== Proteome of MM134 human lobular breast carcinoma xenografts grown intraductally in mouse mammary glands, vehicle-fed hosts (rows 1–231 of 8113) ==

MDA-MB-134 (MM134) cells, a human invasive lobular carcinoma line that lacks E-cadherin (CDH1), were injected into the milk ducts of mice. The resulting tumours were analysed whole on control chow. Because they grow inside the mouse gland, the samples contain human tumour cells together with mouse stroma, fat and blood, and proteins were assigned to either species where peptides allowed.

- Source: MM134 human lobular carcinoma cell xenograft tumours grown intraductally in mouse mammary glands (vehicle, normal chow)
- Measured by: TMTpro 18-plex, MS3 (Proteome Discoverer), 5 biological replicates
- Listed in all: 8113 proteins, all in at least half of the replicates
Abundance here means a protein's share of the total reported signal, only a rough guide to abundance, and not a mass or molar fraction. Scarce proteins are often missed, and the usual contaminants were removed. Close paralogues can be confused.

- GAPDH  0.3%
- FLNB  0.29%
- Hba from Mus musculus  0.25%
- H2BC12  0.25%
- HMGN1  0.23%
- AHNAK  0.23%
- HMGN2  0.21%
- MACF1  0.2%
- FBP1  0.19%
- HNRNPC  0.19%
- H4C1  0.19%
- YWHAE  0.19%
- HSPA1B  0.19%
- PRDX1  0.18%
- ACTB  0.18%
- H1-5  0.17%
- Fabp4 from Mus musculus  0.17%
- MARCKS  0.16%
- Tf from Mus musculus  0.16%
- NASP  0.15%
- XRCC6  0.15%
- PRDX3  0.15%
- PFN1  0.15%
- MAP4  0.15%
- PPIA  0.15%
- GTF2I  0.14%
- AAMDC  0.14%
- SELENBP1  0.14%
- ALDH9A1  0.14%
- PDIA3  0.14%
- PEBP1  0.14%
- LGALS1  0.14%
- EPRS1  0.14%
- DDAH1  0.13%
- RPSA  0.13%
- VCP  0.13%
- Lum from Mus musculus  0.13%
- CA2  0.13%
- PRDX2  0.13%
- PARK7  0.13%
- SSB  0.13%
- HNRNPK  0.13%
- Hbb-b1 from Mus musculus  0.13%
- Col14a1 from Mus musculus  0.13%
- FKBP4  0.13%
- TPR  0.13%
- TPI1  0.13%
- TXN  0.13%
- GOLGB1  0.13%
- RAB7A  0.13%
- CTSD  0.12%
- Dcn from Mus musculus  0.12%
- ALDH7A1  0.12%
- PGAM1  0.12%
- GSTM3  0.12%
- Marcks from Mus musculus  0.12%
- ATIC  0.12%
- SF3B2  0.12%
- SKP1  0.12%
- DSP  0.11%
- MARCKSL1  0.11%
- RAN  0.11%
- PDZK1  0.11%
- NUMA1  0.11%
- HSD17B10  0.11%
- ECI1  0.11%
- Cp from Mus musculus  0.11%
- SF3B3  0.11%
- RPL12  0.11%
- GOT2  0.11%
- GGCT  0.11%
- Apoa1 from Mus musculus  0.11%
- MYH9  0.11%
- Dhx15 from Mus musculus  0.11%
- HSPA4  0.1%
- TCOF1  0.1%
- YBX1  0.1%
- ECH1  0.1%
- UBA1  0.1%
- PPA2  0.1%
- TP53BP1  0.1%
- RPS10  0.1%
- Rpl7a from Mus musculus  0.1%
- FAH  0.1%
- LDHA  0.1%
- Bgn from Mus musculus  0.1%
- PUF60  0.1%
- HSPB1  0.1%
- LRP2  0.1%
- Ca3 from Mus musculus  0.1%
- H1-0  0.1%
- MTDH  0.1%
- Postn from Mus musculus  0.099%
- XRCC5  0.099%
- PDIA4  0.098%
- CAT  0.098%
- LRRFIP1  0.097%
- ENO1  0.097%
- PRKDC  0.097%
- PAK1  0.097%
- KTN1  0.096%
- DECR1  0.096%
- HDGF  0.096%
- EEA1  0.095%
- CTTN  0.095%
- SF3B1  0.095%
- RPS19  0.094%
- CANX  0.094%
- HSPE1  0.094%
- ILF2  0.094%
- PKM  0.093%
- LETM1  0.093%
- BCAS1  0.093%
- Lgals1 from Mus musculus  0.093%
- Naca from Mus musculus  0.092%
- PSMB4  0.092%
- MDH2  0.092%
- PARP1  0.092%
- PLIN3  0.092%
- Serpina3k from Mus musculus  0.091%
- KPNB1  0.091%
- CMBL  0.09%
- BASP1  0.09%
- PRKCSH  0.089%
- H1-2 from Mus musculus  0.089%
- HNRNPR  0.089%
- Ahsg from Mus musculus  0.088%
- Plin4 from Mus musculus  0.088%
- NOVA1  0.087%
- H2AC4  0.087%
- UBAP2L  0.087%
- NCL  0.087%
- Smc3 from Mus musculus  0.086%
- PTMA  0.086%
- ACO2  0.086%
- RPS12  0.085%
- PABPC1  0.085%
- PNP  0.085%
- PCYOX1  0.085%
- PGK1  0.085%
- Alb from Mus musculus  0.085%
- CALM3  0.085%
- COMT  0.084%
- PLPBP  0.084%
- SORD  0.083%
- CDC42  0.083%
- H1-3  0.082%
- Apoa4 from Mus musculus  0.082%
- RAB14  0.082%
- CKAP4  0.082%
- Basp1 from Mus musculus  0.082%
- NSFL1C  0.081%
- LMNB1  0.081%
- GRB2  0.081%
- CNDP2  0.08%
- H2AZ1  0.08%
- TALDO1  0.08%
- RACK1  0.079%
- Gc from Mus musculus  0.078%
- Gapdh from Mus musculus  0.078%
- MAGED2  0.078%
- C3 from Mus musculus  0.078%
- Fasn from Mus musculus  0.078%
- FASN  0.078%
- Pzp from Mus musculus  0.077%
- HADHA  0.077%
- MDH1  0.077%
- HNRNPA1  0.077%
- Rrbp1 from Mus musculus  0.077%
- Arf2 from Mus musculus  0.077%
- TNKS1BP1  0.076%
- ALYREF  0.076%
- ATXN10  0.076%
- YWHAG  0.075%
- PTMS  0.075%
- RBM12  0.075%
- XPO7  0.074%
- PVALB  0.074%
- ARF5  0.074%
- DHX9  0.074%
- AGL  0.074%
- TRIP11  0.074%
- Pfn1 from Mus musculus  0.074%
- PRMT1  0.074%
- IPO7  0.073%
- RPLP2  0.073%
- CPT2  0.073%
- Akap12 from Mus musculus  0.073%
- BCAM  0.073%
- SPTAN1  0.072%
- HSPD1  0.072%
- HMGN5  0.072%
- SEPTIN7  0.072%
- TKFC  0.072%
- DDX17  0.072%
- MIA3  0.072%
- Kng1 from Mus musculus  0.071%
- PABPC4  0.071%
- PRPF8  0.071%
- LRBA  0.071%
- EEF2  0.071%
- AHCY  0.07%
- GSTO1  0.07%
- Ces1c from Mus musculus  0.07%
- SRSF1  0.07%
- PPM1G  0.069%
- TRPS1  0.069%
- PDS5A  0.069%
- CAPZA1  0.069%
- Psma3 from Mus musculus  0.068%
- NSD3  0.068%
- GANAB  0.068%
- RPL23A  0.068%
- UBA6  0.067%
- LRPPRC  0.067%
- Tagln from Mus musculus  0.067%
- IMMT  0.067%
- FUS  0.067%
- SMAP  0.067%
- RCC2  0.067%
- TUBB  0.067%
- ATP5PF  0.066%
- APEX1  0.066%
- ERLIN2  0.066%
- GRHPR  0.066%
- CCT5  0.066%
- PLEC  0.066%
- NUDC  0.066%
- SPTBN1  0.066%
- NUCB2  0.065%
- PRDX6  0.065%

Alongside abundant human glycolytic, chaperone, histone and cytoskeletal proteins, mouse hemoglobin, serotransferrin, adipocyte fatty acid-binding protein, lumican and collagen XIV rank high. These come from host blood, mammary fat and stroma, so the list reflects the whole engrafted gland and not the cancer cells alone.